Lipids and sterols in colonic contents of C57BL/6 mice on a standard diet

Adult C57BL/6 mice ate a standard control diet for three weeks, and their colonic contents were then taken for untargeted lipid-range LC-MS profiling. They served as controls in a study of the prebiotic galactooligosaccharide. Luminal contents of the colon carry dietary lipids, shed host cell membranes and microbially modified compounds.

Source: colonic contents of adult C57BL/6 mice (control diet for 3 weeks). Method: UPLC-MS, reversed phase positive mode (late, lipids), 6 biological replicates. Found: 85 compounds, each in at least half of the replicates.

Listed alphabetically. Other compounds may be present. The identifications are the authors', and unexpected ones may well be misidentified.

3-Ketosphinganine
alpha-Tocopherol
alpha-Tocopherol acetate
beta-Sitosterol
Campesterol
CAR 16:0
CAR 17:0 (tentative) — seen in 3 of 6
CAR 18:0
CAR 18:1
CAR 18:2 (tentative) — seen in 3 of 6
CAR 18:3 (tentative)
CAR 20:3 (tentative) — seen in 3 of 6
Carotene diol — seen in 4 of 6
Cer 18:0;O2/16:0
Cer 18:0;O3/16:0
Cer 18:1;O2/16:0
Cer 18:1;O2/16:0;OH
Cer 18:1;O2/18:0 (tentative)
Cer 18:2;O2/16:0 (tentative) — seen in 4 of 6
Cer 20:1;O2/20:0 (tentative)
Cholest-4-en-3-one
Cholesterol
D-Urobilin — seen in 3 of 6
delta-Tocopherol
DG 16:0_18:2 (tentative) — seen in 3 of 6
DG 18:1_18:2 — seen in 3 of 6
DG 18:2_18:2 (tentative) — seen in 3 of 6
DG 18:2_18:3 (tentative) — seen in 3 of 6
DG 18:2_20:4 (tentative) — seen in 3 of 6
DG 34:3 (tentative) — seen in 3 of 6
gamma-Tocopherol or beta-Tocopherol
Heme — seen in 3 of 6
LPC 16:0
LPC 16:1 (tentative) — seen in 3 of 6
LPC 18:0
LPC 18:1
LPC P-16:0 (tentative)
LPE 16:0
LPE 18:0
LPE 18:1
LPE P-16:0 (tentative)
LPE P-18:0 (tentative)
LPE P-18:1 (tentative)
Oleoyl ethanolamide — seen in 5 of 6
Palmitoyl ethanolamide
PC 14:0/16:0
PC 16:0/16:0
PC 16:0/16:1 (tentative)
PC 16:0/18:1
PC 16:0/18:2
PC 16:0/20:3 (tentative)
PC 16:0/20:4
PC 16:0/22:6 — seen in 3 of 6
PC 18:0/18:1
PC 18:0/18:2 (tentative)
PC 18:0/20:4
PC 18:1/18:2 (tentative)
PC 18:2/18:2 — seen in 3 of 6
PC P-16:0/18:1 (tentative)
PC P-16:0/20:4 (tentative)
PE 16:0/18:1
PE 16:0/18:2
PE 16:0/20:4 (tentative)
PE 18:0/18:1
PE 18:0/18:2 (tentative)
PE 18:0/20:4
PE P-16:0/18:1 (tentative)
PE P-16:0/18:2 (tentative) — seen in 4 of 6
PE P-16:0/20:4 (tentative)
PE P-18:0/20:4 (tentative)
PG 16:0_18:1 — seen in 5 of 6
Phytosphingosine
Protoporphyrin IX — seen in 4 of 6
SM 18:0;O2/16:0 (tentative)
SM 34:1;O2
SPB 16:0;O2 (tentative)
SPB 16:1;O2 (tentative)
Spermine
SPH 17:1;O2
Sphingadienine
Sphinganine
Sphingosine
Stearoyl ethanolamide
Stigmastadienone
Stigmasterol — seen in 5 of 6

The plant sterols beta-sitosterol, campesterol and stigmasterol reflect the plant-based chow. Alpha-tocopherol acetate is the synthetic vitamin E form added to feed. Urobilin, a bacterial breakdown product of bilirubin, is detected alongside heme and protoporphyrin IX.